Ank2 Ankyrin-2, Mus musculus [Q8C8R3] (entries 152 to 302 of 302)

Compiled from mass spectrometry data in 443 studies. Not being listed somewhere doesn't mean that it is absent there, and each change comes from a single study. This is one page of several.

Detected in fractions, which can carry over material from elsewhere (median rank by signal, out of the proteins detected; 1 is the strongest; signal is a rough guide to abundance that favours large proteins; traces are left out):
- brain, synaptoneurosomes	no. 21 of 4300 (1 study)
- cerebral cortex, synaptoneurosomes	no. 30 of 5500 (2 studies, 9 to 51)
- brain, membranes	no. 27 of 3900 (3 studies, 12 to 220)
- brain, synaptic vesicles	no. 25 of 3100 (1 study)
- spinal cord, insoluble fraction	no. 38 of 3800 (1 study)
- forebrain, integral membranes	no. 31 of 1900 (1 study)
- brain, synaptosomes	no. 30 of 1800 (1 study)
- brain, RNA-bound proteins (XRNAX)	no. 21 of 670 (1 study)
- cerebral cortex, synaptic fraction	no. 39 of 1700 (1 study)
- hippocampus, synaptic membranes	no. 65 of 2900 (1 study)
- lens, membranes	no. 23 of 330 (1 study)
- hippocampus, autophagic vesicles	no. 56 of 1800 (1 study)
- cerebral cortex, synaptosomes	no. 120 of 6400 (2 studies, 12 to 220)
- lens, cytoskeleton	no. 23 of 200 (1 study)
- synaptosomes	no. 84 of 2300 (2 studies, 79 to 88)
- striatum, synaptosomes	no. 160 of 7800 (1 study)
- cerebellum, synaptic membranes	no. 110 of 3000 (1 study)
- heart, decellularized extracellular matrix	no. 110 of 2600 (1 study)
- prefrontal cortex, synaptic membranes	no. 120 of 3100 (1 study)
- brain, mitochondria	no. 150 of 2700 (2 studies, 140 to 160)
- striatum synaptosomes, synaptosomes	no. 150 of 2500 (1 study)
- hippocampus, synaptosomes	no. 220 of 3900 (6 studies, 11 to 260)
- striatum, synaptic membranes	no. 190 of 2700 (2 studies, 130 to 240)
- heart, membranes	no. 240 of 3800 (2 studies, 70 to 400)
- striatum, crude synaptosomes	no. 120 of 830 (1 study)
- cortical neurons, axons	no. 150 of 1100 (1 study)
- retina, membranes	no. 290 of 4200 (1 study)
- hippocampus, cytosol	no. 420 of 7800 (1 study)
- brain, amyloid plaques	no. 130 of 610 (1 study)
- cerebral cortex, cytosol	no. 490 of 8200 (1 study)
- brain, myelin	no. 210 of 1300 (2 studies, 100 to 320)
- heart left ventricle, soluble fraction	no. 380 of 3800 (1 study)
- inferior colliculus, synaptosome-enriched P2 fraction	no. 450 of 4700 (1 study)
- cerebellar neurons, axons	no. 230 of 1100 (1 study)
- cortical neurons, membranes	no. 400 of 2100 (1 study)
- brain and spinal cord, myelin	no. 580 of 4400 (1 study)
- retina outer nuclear layer, outer nuclear layer	no. 610 of 3200 (1 study)
- heart, mitochondria	no. 490 of 2000 (1 study)
- forebrain excitatory neurons, nucleus	no. 550 of 2100 (1 study)
- brain, extracellular vesicles	no. 750 of 2900 (2 studies, 460 to 1000)
- cortical cultures, culture medium	no. 720 of 2500 (1 study)
- cortical cultures, culture medium (Mus musculus with Human alphaherpesvirus 1)	no. 750 of 2600 (1 study)
- frontal cortex, synaptosomes	no. 880 of 3100 (1 study)
- astrocytes, culture medium	no. 950 of 3400 (1 study)
- gastrocnemius muscle, soluble fraction	no. 1100 of 4300 (1 study)

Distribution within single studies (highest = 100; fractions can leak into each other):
- brain 100, kidney 12, liver 10
- brain 100, liver 18, kidney 15
- brain 100, liver 28, heart 25, skeletal muscle 11, down to lung 4
- dorsal spinal cord 100, sciatic nerve 26, dorsal root ganglion 18, paw skin 12

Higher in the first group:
- day 3 vs day 0 of reprogramming, CYLD-deficient [mouse embryonic fibroblasts and early iPSC colonies during reprogramming with Yamanaka factors]: 1.7× (n=3)
- Lsd1 knockout vs wild type [mouse CCE embryonic stem cells]: 1.5× (n=4)
- high-fat diet-induced obesity vs chow-fed control [inguinal white adipose tissue of adult male C57BL/6J mice]: 2.5× (n=5)
- 4 weeks vs 1 week of age [kidney of C57BL/6J mice]: 1.7× (n=10)
- postnatal day 1 vs embryonic day 15.5, wild type [whole lenses of postnatal day 1 C57BL/6J mice vs whole lenses of embryonic day 15.5 C57BL/6J mice]: 1.4× (n=3)
- APP NL-G-F knock-in vs wild type, 12 months old [CD11b-positive microglia isolated from cerebrum of mice]: 1.8× (n=3)
- E15.5 vs E14 [neocortex lysate of CD-1 mice]: 2.1× (n=3)
- P0 vs E17 [neocortex lysate of CD-1 mice]: 1.9× (n=3)
- E17 vs E15.5 [polysome fraction from neocortex of CD-1 mice]: 1.9× (n=3)
- day 3 vs day 1 after plating, Erk1 R84H [NIH3T3 mouse fibroblast stable clones expressing human Erk1]: 1.6× (n=3)
- round spermatids vs late diplotene spermatocytes [sorted male germ cells from mouse testis]: 4× (n=3)
- spared nerve injury vs sham surgery, 7 days after [sciatic nerve of 4-week-old male mice]: 1.5× (n=6)

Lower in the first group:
- amyloid plaques of APPPS1-21 mice vs regions of non-transgenic littermates [laser-microdissected brain tissue regions of mice]: 2.3× (n=6)
- DSS colitis day 10 vs healthy [decellularized extracellular matrix of colon from mice]: 2.3× (n=5)
- oxaliplatin (50 uM, 48 h) vs vehicle [cultured dorsal root ganglion explants of adult wild-type mice]: 2.1× (n=4)
- oxaliplatin (25 uM, 48 h) vs vehicle [cultured dorsal root ganglion explants of adult wild-type mice]: 1.6× (n=4)
- CYLD-deficient vs wild-type, day 4 of reprogramming [mouse embryonic fibroblasts and early iPSC colonies during reprogramming with Yamanaka factors]: 1.7× (n=3)
- Clpp knockout vs control, both with non-targeting siRNA [immortalized mouse embryonic fibroblasts]: 1.6× (n=3)
- Clpp knockout plus Lonp1 knockdown vs control [immortalized mouse embryonic fibroblasts]: 1.6× (n=3)
- Klhl13 and Dusp9 heterozygous deletion vs XX wild type [female 1.8 XX mouse embryonic stem cells]: 1.7× (n=6)
- wild-type LSD1 rescue vs Lsd1 knockout [mouse CCE embryonic stem cells]: 1.5× (n=4)
- catalytic-mutant LSD1 (A540E/K662A) rescue vs Lsd1 knockout [mouse CCE embryonic stem cells]: 1.3× (n=4)
- 50 nM rapamycin (40 h) vs DMSO in control cells [mouse EPP2 pancreatic cancer cells with doxycycline-induced Cas9]: 1.6× (n=5)
- heterozygous Chchd10 mutant knock-in vs wild type [heart tissue of mice]: 1.5× (n=4)
- 450 mOsm/l medium vs 350 mOsm/l control, both at 37 °C [quiescent primary lung fibroblasts from mice, grown to confluence in culture]: 1.8× (n=2)
- valinomycin vs vehicle [mouse NIH-3T3 fibroblasts]: 2× (n=3)
- Erk1 R84H vs wild-type Erk1, day 1 [NIH3T3 mouse fibroblast stable clones expressing human Erk1]: 1.8× (n=3)
- high-fat diet vs control diet [visceral white adipose tissue of adult male C57BL/6 mice]: 1.6× (n=6)

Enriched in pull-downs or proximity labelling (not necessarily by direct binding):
- astrocyte TurboID endfoot pull-down vs tdTomato control pull-down, both PBS-injected [streptavidin pull-downs of biotinylated proteins from isolated cortical blood vessels of adult mice with astrocyte-specific AAV expression]: 2.1× (n=3)
- astrocyte TurboID endfoot pull-down vs tdTomato control pull-down, both LPS-injected [streptavidin pull-downs of biotinylated proteins from isolated cortical blood vessels of adult mice with astrocyte-specific AAV expression]: 3.5× (n=3)
- anti-RBM5 rabbit antibody pull-down vs no-antibody control, wild type [brain tissue of wild-type and R6/2 Huntington's disease model mice, co-immunoprecipitation]: 3× (n=4)
- anti-gephyrin DARPin-hFc 27G2 pull-down vs control DARPin E3_5-hFc pull-down [pull-downs with anti-gephyrin or control binders from cortex and hippocampus lysates of adult C57BL/6J mice]: 2× (n=3, technical repeats)
- anti-MYT1L pull-down vs IgG control, in wild-type mice [immunoprecipitates from brain hemispheres of newborn (P0) mice]: 230× (n=3)
- anti-MYT1L pull-down vs IgG control, in heterozygous Myt1l mutant mice [immunoprecipitates from brain hemispheres of newborn (P0) mice]: 1400× (n=3)
- anti-MYT1L pull-down vs IgG control, in homozygous Myt1l mutant mice [immunoprecipitates from brain hemispheres of newborn (P0) mice]: 490× (n=3)
- Nex-TurboID vs wild type without TurboID [streptavidin pull-downs of biotinylated proteins from brain of adult mice]: 2.3× (n=3)
- anti-14-3-3θ pull-down vs rabbit IgG pull-down in Cre control mice [anti-14-3-3θ pull-downs from cortex of 3-month-old mice vs rabbit IgG control pull-downs from cortex of 3-month-old mice]: 6.4× (n=12)
- alpha-adducin pull-down vs control IgG [co-immunoprecipitates from cultured mouse hippocampal neurons (DIV 20)]: quantified only in adducin bait (n=2)
- APEX2 labeling vs APEX2-negative control [streptavidin pull-downs from medial forebrain bundle of adult mice with APEX2 expressed in dopaminergic neurons]: 3.5× (n=4)
- Advillin-Cre TurboID vs Cre-negative control, both given biotin water [streptavidin pull-downs from plantar paw skin of adult mice fed biotin water]: quantified only in TurboID peripheral terminals (n=9)
- R3 peptide pull-down vs A3 control peptide pull-down [pull-downs with biotinylated peptides from sciatic nerve axoplasm of mice]: quantified only in R3 peptide (n=3)
- R4 peptide pull-down vs N4 control peptide pull-down [pull-downs with biotinylated peptides from sciatic nerve axoplasm of mice]: quantified only in R4 peptide (n=3)
- neurofascin-155-TurboID proximity labelling vs no-TurboID control [streptavidin pull-downs from sternocleidomastoid muscle of biotin-injected mice]: quantified only in Nfasc-TurboID (n=2)
- APEX2 labeling vs APEX2-negative control [streptavidin pull-downs from striatum of adult mice with APEX2 expressed in dopaminergic neurons]: 14× (n=4)

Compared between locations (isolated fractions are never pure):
- brain capillary fraction vs whole brain lysate [Mus musculus]: 6.9× lower (n=4)
- isolated brain endothelial cells vs full brain tissue [Mus musculus]: 48× lower (n=4)
- GFP-positive interneurons vs GFP-negative cells, both sham [Mus musculus]: 1.7× higher (n=6)
- dorsal spinal cord vs dorsal root ganglia [Mus musculus]: 5.4× higher (n=6)
- cranial vs spinal motor neurons, both untreated at 0 h [Mus musculus]: 2.1× higher (n=2)
- heart vs skeletal muscle [Mus musculus]: 1.7× lower (n=4)
- kidney vs brain [Mus musculus]: 8.6× lower (n=2)
- kidney vs brain [Mus musculus]: 6.7× lower (n=2)
- kidney vs liver, ZT4 [Mus musculus nuclear extract]: 3.1× higher (n=3)
- kidney vs liver, ZT7 [Mus musculus nuclear extract]: 3.1× higher (n=3)
- kidney vs liver, ZT10 [Mus musculus nuclear extract]: 13× higher (n=3)
- liver vs brain [Mus musculus]: 9.9× lower (n=2)
- liver vs brain [Mus musculus]: 5.7× lower (n=2)
- lung vs liver [Mus musculus membranes]: quantified only in Liver untreated (n=3)
- nucleus vs cytosol [mouse neural stem cells]: 1.8× lower (n=4)
- outer nuclear layer vs photoreceptor segments, in control mice [Mus musculus]: 3.6× higher (n=6)

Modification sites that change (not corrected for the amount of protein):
- S1428 phosphorylation (Q8C8R3): 32 °C vs 37 °C, both in 350 mOsm/l medium [quiescent primary lung fibroblasts from mice, grown to confluence in culture]: 1.4× higher (n=2)
- S1548 phosphorylation (Q8C8R3): pilocarpine-induced status epilepticus vs mock treatment, both 4 h after, diazepam given to both [hippocampus of adult male C57BL/6N mice]: 1.8× higher (n=4)
- S1562 phosphorylation (Q8C8R3): pilocarpine-induced status epilepticus vs mock treatment, both 4 h after, diazepam given to both [hippocampus of adult male C57BL/6N mice]: 1.5× lower (n=4)
- S1689 phosphorylation (Q8C8R3): high KCl (56 mM, 5 min) vs low KCl (5.6 mM, 5 min) [cultured hippocampal neurons from mouse embryos (DIV21)]: 2.6× higher (n=4)
- S1700 phosphorylation (Q8C8R3): high KCl (56 mM, 5 min) vs low KCl (5.6 mM, 5 min) [cultured hippocampal neurons from mouse embryos (DIV21)]: 1.8× higher (n=4)
- S1722 phosphorylation (Q8C8R3): P301S (PS19) tauopathy model vs wild type [brain (anterior left hemisphere) of mice]: 2.7× higher (n=4)
- S1722 phosphorylation (Q8C8R3): high KCl (56 mM, 5 min) vs low KCl (5.6 mM, 5 min) [cultured hippocampal neurons from mouse embryos (DIV21)]: 2.6× lower (n=4)
- S1722+S1732 phosphorylation (Q8C8R3): TrkC D240A;D242A knock-in vs wild type [hippocampus of 4-week-old mice]: 2.3× higher (n=4)
- S1732 phosphorylation (Q8C8R3): TrkC D240A;D242A knock-in vs wild type [hippocampus of 4-week-old mice]: 1.6× higher (n=4)
- S1851 phosphorylation (Q8C8R3): HBSS starvation (1 h) vs fed DMEM, in ULK1-re-expressing cells [ULK1/ULK2 double knockout mouse embryonic fibroblasts]: 1.7× higher (n=5)
- S1865 phosphorylation (Q8C8R3): pilocarpine-induced status epilepticus vs mock treatment, both 4 h after, diazepam given to both [hippocampus of adult male C57BL/6N mice]: 1.6× lower (n=4)
- S2012 phosphorylation (Q8C8R3): TrkC D240A;D242A knock-in vs wild type [hippocampus of 4-week-old mice]: 2.1× higher (n=4)
- S2939 phosphorylation (Q8C8R3): high KCl (56 mM, 5 min) vs low KCl (5.6 mM, 5 min) [cultured hippocampal neurons from mouse embryos (DIV21)]: 1.8× higher (n=4)
- S2947 phosphorylation (Q8C8R3): high KCl (56 mM, 5 min) vs low KCl (5.6 mM, 5 min) [cultured hippocampal neurons from mouse embryos (DIV21)]: 1.9× higher (n=4)
- S31 phosphorylation (Q8C8R3): day 3 vs day 1 after plating, Erk1 R84H [mouse NIH3T3 cell clones stably expressing human Erk1]: 1.8× higher (n=3)
- S3122 phosphorylation (Q8C8R3): high KCl (56 mM, 5 min) vs low KCl (5.6 mM, 5 min) [cultured hippocampal neurons from mouse embryos (DIV21)]: 1.6× higher (n=4)
- S3192 phosphorylation (Q8C8R3): high KCl (56 mM, 5 min) vs low KCl (5.6 mM, 5 min) [cultured hippocampal neurons from mouse embryos (DIV21)]: 2.5× higher (n=4)
- S3192 phosphorylation (Q8C8R3): pilocarpine-induced status epilepticus vs mock treatment, both 4 h after, diazepam given to both [hippocampus of adult male C57BL/6N mice]: 1.5× lower (n=4)
- S3230 phosphorylation (Q8C8R3): high KCl (56 mM, 5 min) vs low KCl (5.6 mM, 5 min) [cultured hippocampal neurons from mouse embryos (DIV21)]: 1.4× higher (n=4)
- S3780 phosphorylation (Q8C8R3): HBSS starvation (1 h) vs fed DMEM, in ULK1-re-expressing cells [ULK1/ULK2 double knockout mouse embryonic fibroblasts]: 2× higher (n=5)
- S3781 phosphorylation (Q8C8R3): 450 mOsm/l medium vs 350 mOsm/l control, both at 37 °C [quiescent primary lung fibroblasts from mice, grown to confluence in culture]: 1.5× lower (n=2)
- S3786 phosphorylation (Q8C8R3): enalapril and metoprolol vs saline, in sham-operated mice [left ventricle tissue of adult mice]: 3× lower (n=6)
- S3786 phosphorylation (Q8C8R3): compound 258 (2 h) vs vehicle (2 h) [muscle bundles of mice]: 2.1× higher (n=5)
- S3786 phosphorylation (Q8C8R3): day 3 vs day 1 after plating, Erk1 R84H [mouse NIH3T3 cell clones stably expressing human Erk1]: 3.1× higher (n=3)
- S3792 phosphorylation (Q8C8R3): high KCl (56 mM, 5 min) vs low KCl (5.6 mM, 5 min) [cultured hippocampal neurons from mouse embryos (DIV21)]: 1.7× higher (n=4)
- S3850 phosphorylation (Q8C8R3): enalapril and metoprolol vs saline, in sham-operated mice [left ventricle tissue of adult mice]: 2.6× lower (n=6)
- S3850 phosphorylation (Q8C8R3): low dose SKF vs vehicle [striatum of mice]: 1.8× higher (n=4)
- S3888 phosphorylation (Q8C8R3): 4OHT induction of cRAF-ErT2 (2 h) vs non-induced, both with DMSO [Erk1-knockout, Erk2-null mouse embryonic stem cells expressing analogue-sensitive Erk2 Q103A and inducible cRAF-ErT2]: 2.6× higher (n=3)
- S3888 phosphorylation (Q8C8R3): 1-NM-PP1 vs DMSO pretreatment, both with 4OHT induction [Erk1-knockout, Erk2-null mouse embryonic stem cells expressing analogue-sensitive Erk2 Q103A and inducible cRAF-ErT2]: 2.2× lower (n=3)
- S3893 phosphorylation (Q8C8R3): P301S (PS19) tauopathy model vs wild type [brain (anterior left hemisphere) of mice]: 2.4× higher (n=4)
- S3893 phosphorylation (Q8C8R3): high KCl (56 mM, 5 min) vs low KCl (5.6 mM, 5 min) [cultured hippocampal neurons from mouse embryos (DIV21)]: 2.6× higher (n=4)
- S846 phosphorylation (Q8C8R3): 450 mOsm/l medium vs 350 mOsm/l control, both at 37 °C [quiescent primary lung fibroblasts from mice, grown to confluence in culture]: 1.4× lower (n=2)
- S846 phosphorylation (Q8C8R3): 32 °C vs 37 °C, both in 350 mOsm/l medium [quiescent primary lung fibroblasts from mice, grown to confluence in culture]: 1.3× higher (n=2)
- S846 phosphorylation (Q8C8R3): day 3 vs day 1 after plating, Erk1 R84H [mouse NIH3T3 cell clones stably expressing human Erk1]: 2× higher (n=3)
- S898 phosphorylation (Q8C8R3): P301S (PS19) tauopathy model vs wild type [brain (anterior left hemisphere) of mice]: 1.6× higher (n=4)
- S898 phosphorylation (Q8C8R3): pilocarpine-induced status epilepticus vs mock treatment, both 4 h after, diazepam given to both [hippocampus of adult male C57BL/6N mice]: 1.9× lower (n=4)
- S944 phosphorylation (Q8C8R3): TrkC D240A;D242A knock-in vs wild type [hippocampus of 4-week-old mice]: 1.9× higher (n=4)
- T2333 phosphorylation (Q8C8R3): P301S (PS19) tauopathy model vs wild type [brain (anterior left hemisphere) of mice]: 1.9× higher (n=4)
- T2410 phosphorylation (Q8C8R3): high KCl (56 mM, 5 min) vs low KCl (5.6 mM, 5 min) [cultured hippocampal neurons from mouse embryos (DIV21)]: 2.5× higher (n=4)
- T2556 phosphorylation (Q8C8R3): TrkC D240A;D242A knock-in vs wild type [hippocampus of 4-week-old mice]: 1.5× higher (n=4)
- T2777 phosphorylation (Q8C8R3): high KCl (56 mM, 5 min) vs low KCl (5.6 mM, 5 min) [cultured hippocampal neurons from mouse embryos (DIV21)]: 2.2× higher (n=4)
- T3890 phosphorylation (Q8C8R3): P301S (PS19) tauopathy model vs wild type [brain (anterior left hemisphere) of mice]: 2.3× higher (n=4)